# Myotubularin-related protein 12 (MTMR12) in Homo sapiens [Q9C0I1] (entries 1 to 186 of 373)

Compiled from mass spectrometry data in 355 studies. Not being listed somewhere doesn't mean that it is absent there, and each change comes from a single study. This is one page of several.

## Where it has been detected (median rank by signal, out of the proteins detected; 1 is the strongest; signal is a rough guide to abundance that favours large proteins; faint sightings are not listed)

NCI-H929 cells | #740 of 8500 (1 study)
blood platelets | #710 of 2600 (4 studies, 510 to 1300)
platelets | #810 of 3300 (6 studies, 710 to 1100)
SK-BR-3 cells | #1500 of 5700 (2 studies, 1400 to 1600)
iPSC-derived retinal pigment epithelium | #1800 of 7600 (1 study)
VL-17A cells | #1600 of 6100 (1 study)
embryoid bodies | #2100 of 9500 (1 study)
cardiac endothelial cells | #2000 of 8400 (1 study)
lung endothelial cells | #2000 of 8500 (1 study)
MDA-MB-231-LM2 cells | #1700 of 5600 (1 study)
blood outgrowth endothelial cells | #2000 of 8300 (1 study)
BT-20 cells | #2100 of 8100 (1 study)
OV81.2 cells | #2000 of 7200 (1 study)
RC-K8 cells | #2100 of 7800 (1 study)
kidney endothelial cells | #2200 of 8500 (1 study)
peripheral blood mononuclear cells | #1900 of 6300 (3 studies, 1100 to 2200)
liver endothelial cells | #2200 of 8400 (1 study)
retinal pigment epithelium | #2100 of 7100 (1 study)
aortic endothelial cells | #2300 of 8600 (1 study)
cervical squamous cell carcinoma cells | #2000 of 6300 (1 study)
prefrontal cortex | #2300 of 8500 (1 study)
umbilical vein endothelial cells | #2100 of 6500 (1 study)
brain endothelial cells | #2400 of 8500 (1 study)
articular chondrocytes | #2200 of 7200 (1 study)
SK-MEL-28 cells | #2800 of 11000 (1 study)
pluripotent stem cells | #2100 of 5600 (1 study)
JJN-3 cells | #2600 of 8400 (1 study)
PEO1 cells | #2300 of 6300 (1 study)
SET-2 cells | #2200 of 5900 (1 study)
D283 Med cells | #2900 of 9600 (1 study)
frontal cortex | #2200 of 5500 (2 studies, 2000 to 2400)
iPSC-derived macrophages | #2800 of 9100 (1 study)
kidney tubulointerstitium | #2500 of 6800 (1 study)
cerebral cortex | #2400 of 6200 (2 studies, 2000 to 2800)
UT-7 cells | #2400 of 5900 (1 study)
OCI-Ly1 cells | #2800 of 7900 (1 study)
HBEC3-KT cells | #2100 of 4600 (1 study)
THP-1 macrophages (Homo sapiens with Vaccinia virus) | #2600 of 7200 (1 study)
MCF7 and T47D cells | #2700 of 7400 (1 study)
endothelial colony forming cells | #2900 of 8300 (1 study)
RPE1 cells | #1800 of 3000 (1 study)
OCI-AML3 cells | #2500 of 6000 (1 study)
LM2 cells | #2800 of 7400 (1 study)
nasal mucosa | #2100 of 4000 (1 study)
Ramos cells | #2600 of 5500 (4 studies, 1600 to 3000)
tumor | #2700 of 6200 (1 study)
testis | #2200 of 3900 (2 studies, 1100 to 3200)
germinal vesicle oocytes | #2700 of 6000 (1 study)
liver | #2400 of 4700 (3 studies, 2200 to 3000)
Ishikawa cells | #2600 of 5400 (2 studies, 460 to 4700)
skin-derived mast cells | #2300 of 4100 (1 study)
sperm | #2900 of 6800 (2 studies, 2000 to 3900)
MFM223 and MDA-MB-231 cells | #3000 of 6900 (1 study)
MDA-MB-468 cells | #3000 of 6700 (3 studies, 1600 to 3900)
prostate cancer organoids | #3100 of 7100 (1 study)
T47D cells | #2900 of 6200 (2 studies, 1700 to 4000)
naive pluripotent stem cells | #2400 of 4300 (1 study)
exocrine pancreas | #3000 of 6700 (1 study)
pelvis | #2700 of 5400 (1 study)
HepG2 cells | #3300 of 7800 (11 studies, middle half 2900 to 3700)
HUVEC-CS cells | #2800 of 5900 (1 study)
endometrium | #2300 of 4000 (1 study)
U2OS cells | #3200 of 7500 (8 studies, middle half 2800 to 3300)
RS4;11 cells | #2800 of 5800 (1 study)
white matter | #3100 of 6900 (1 study)
bone marrow plasma cells | #2900 of 5900 (1 study)
blood | #2200 of 3400 (1 study)
KM12L4a cells | #2800 of 5600 (1 study)
MEL202 R625G-DEG cells | #3400 of 7900 (1 study)
renal proximal tubular epithelial cells | #3300 of 7500 (1 study)
OV231 cells | #3200 of 7200 (1 study)
renal proximal tubular epithelial cells (Homo sapiens with BK polyomavirus) | #3300 of 7500 (1 study)
JeKo-1 cells | #2900 of 5500 (1 study)
GAMG cells | #3200 of 7000 (2 studies, 3100 to 3400)
K029A cells | #3000 of 6300 (1 study)
kidney | #2600 of 4500 (1 study)
pancreas | #3100 of 6200 (3 studies, 2200 to 4000)
BeWo b30 cells | #2500 of 4000 (1 study)
HPAC cells | #3100 of 6100 (1 study)
LNCaP AI cells | #3200 of 6700 (1 study)
dermal microvascular endothelial cells | #3300 of 6700 (2 studies, 2900 to 3600)
placenta barrier model | #3300 of 7000 (1 study)
skull bone marrow | #2600 of 4300 (1 study)
pelvis bone marrow | #3000 of 5500 (1 study)
THP-1 macrophages | #3200 of 6300 (2 studies, 2600 to 3800)
hCMEC/D3 cells | #3000 of 5500 (2 studies, 2300 to 3700)
iPSC-derived microglia | #3300 of 6700 (2 studies, 1800 to 4800)
LM3 cells | #3000 of 5300 (1 study)
RKO cells | #3500 of 7300 (3 studies, 2900 to 4100)
exocrine pancreas parenchyma | #3100 of 5900 (1 study)
2-cell embryo | #3200 of 6100 (1 study)
organotypic epidermis | #3400 of 6700 (1 study)
AML cells | #3200 of 6200 (2 studies, 2900 to 3500)
induced neurons | #3600 of 7800 (2 studies, 1700 to 5600)
A549 cells (Homo sapiens with Simian adenovirus Y25 with Severe acute respiratory syndrome coronavirus 2) | #3300 of 6400 (1 study)
A673 cells | #3300 of 6300 (1 study)
NCI-H1975 cells | #3700 of 7900 (1 study)
VCaP cells | #3500 of 7100 (1 study)
entorhinal cortex | #2900 of 4800 (1 study)
liver sinusoidal endothelial cells | #3400 of 6800 (1 study)
mammary epithelial and breast cancer cell lines | #2700 of 4300 (1 study)
NCI-H1568 cells | #3500 of 7200 (1 study)
HMC3 cells | #3800 of 8200 (1 study)
Caco-2 cells (Homo sapiens with Severe acute respiratory syndrome coronavirus 2) | #3600 of 7400 (1 study)
breast tumor | #3500 of 6700 (1 study)
U1 cells (Homo sapiens with Human immunodeficiency virus 1) | #3400 of 6400 (1 study)
GSC456 glioblastoma stem cells | #3500 of 7000 (1 study)
HFFF2 cells | #3500 of 6700 (1 study)
ARPE-19 cells | #3900 of 8300 (1 study)
22Rv1 cells | #3700 of 7300 (1 study)
subcutaneous adipose tissue | #2700 of 3900 (1 study)
HUVEC | #4000 of 8500 (3 studies, 2100 to 5900)
K562 cells | #3700 of 7400 (12 studies, middle half 3200 to 4700)
HFFF2 cells (Homo sapiens with Human betaherpesvirus 5) | #3600 of 6800 (1 study)
kidney cortex | #3400 of 6200 (1 study)
MDA-MB-231 cells | #3500 of 6600 (11 studies, middle half 2900 to 4300)
Calu-3 cells (Homo sapiens with Severe acute respiratory syndrome coronavirus 2) | #3700 of 7400 (3 studies, 2800 to 4500)
KBM-7 cells | #3800 of 7500 (1 study)
endothelial cells | #2900 of 4300 (1 study)
NALM-6 cells | #3900 of 8100 (1 study)
SEM cells | #3900 of 8100 (1 study)
HEL92.1.7 cells | #3300 of 5800 (1 study)
COR-L24 cells | #4000 of 8500 (1 study)
OVCAR-3 cells | #4100 of 8700 (2 studies, 2900 to 5300)
OPM-2 cells | #4000 of 8100 (1 study)
temporal cortex | #3000 of 4800 (2 studies, 3000 to 3100)
SW620 cells | #3900 of 7900 (1 study)
OVSAHO cells | #3100 of 5000 (1 study)
BT-549 cells | #3800 of 7200 (2 studies, 3200 to 4300)
cancer cell lines | #3700 of 6900 (2 studies, 3200 to 4200)
urothelial cells (Homo sapiens with BK polyomavirus) | #3800 of 7500 (1 study)
embryonic stem cells | #4000 of 8100 (4 studies, 3500 to 4600)
urothelial cells | #3900 of 7500 (1 study)
brain | #3300 of 5500 (2 studies, 2400 to 4200)
soleus muscle | #3400 of 5800 (1 study)
KURAMOCHI cells | #3200 of 5100 (1 study)
Caco-2 cells | #3800 of 7100 (2 studies, 3600 to 3900)
CA1 region of hippocampus | #3300 of 5300 (1 study)
cultured breast cell line | #3800 of 6900 (1 study)
MIA PaCa-2 cells | #3800 of 7000 (3 studies, 2900 to 5700)
osteosarcoma cells | #3800 of 7100 (1 study)
DU145 cells | #3500 of 6000 (1 study)
foreskin fibroblasts | #4300 of 9000 (1 study)
CD34+ hematopoietic stem/progenitor cells | #3800 of 7000 (1 study)
hTERT RPE-1 cells | #4000 of 7800 (2 studies, 3300 to 4800)
skin tumor | #3700 of 6500 (1 study)
SK-OV-3 cells | #3200 of 4900 (1 study)
Hs 578T cells | #3400 of 5500 (1 study)
Jurkat cells | #4000 of 7500 (7 studies, 2300 to 5200)
hippocampus | #3300 of 5000 (2 studies, 3000 to 3600)
LS180 cells | #4800 of 11000 (1 study)
giant cell tumor of bone cells | #3900 of 7000 (1 study)
perirhinal cortex | #3200 of 4900 (1 study)
HepAD38 cells | #3100 of 4400 (1 study)
microglia | #3900 of 7200 (1 study)
iPSC-derived myoblasts | #3500 of 5700 (1 study)
NCI-H292 cells | #3600 of 6000 (1 study)
LX-2 cells | #4000 of 7300 (2 studies, 3800 to 4200)
Huh7 cells | #4600 of 9800 (3 studies, 4500 to 5100)
HaCaT cells (Homo sapiens with Human alphaherpesvirus 1) | #3600 of 5800 (1 study)
mobilized peripheral blood CD34+ cells | #4300 of 8300 (1 study)
RCC4 cells | #3700 of 6300 (1 study)
induced pluripotent stem cells | #4200 of 7800 (11 studies, middle half 3400 to 4500)
lentoid bodies | #4400 of 8700 (1 study)
MCF10A cells | #4100 of 7400 (3 studies, 1800 to 5300)
PC-3 cells | #4300 of 8300 (2 studies, 4100 to 4500)
MCF-7 cells | #4000 of 7200 (13 studies, middle half 3000 to 4600)
bone marrow mesenchymal stem cells | #4000 of 7100 (1 study)
MRC-5 cells | #3700 of 5900 (1 study)
293T cells (Homo sapiens with Severe acute respiratory syndrome coronavirus 2) | #4200 of 7600 (1 study)
IGROV1 cells | #3400 of 5200 (1 study)
NB4 cells | #3700 of 6000 (1 study)
lung | #4700 of 9800 (2 studies, 4600 to 4900)
293T cells | #4200 of 7600 (1 study)
ME-1 cells | #3600 of 5800 (1 study)
naive T cells | #3500 of 5400 (1 study)
MOLT-4 cells | #3800 of 6100 (1 study)
LNCaP cells | #3800 of 6300 (3 studies, 2800 to 4600)
osteoblasts | #4100 of 7100 (1 study)
PANC-1 cells | #4300 of 7800 (3 studies, 3700 to 5300)
Calu-3 cells | #4200 of 7400 (2 studies, 3900 to 4500)
pancreatic tumor | #4400 of 8200 (2 studies, 4000 to 4800)
adrenal gland | #4100 of 6900 (2 studies, 3800 to 4300)
HEK293 cells | #4400 of 8100 (13 studies, middle half 4100 to 5100)
metastatic pancreatic ductal adenocarcinoma tumor | #4100 of 7000 (1 study)
memory T cells | #3600 of 5500 (1 study)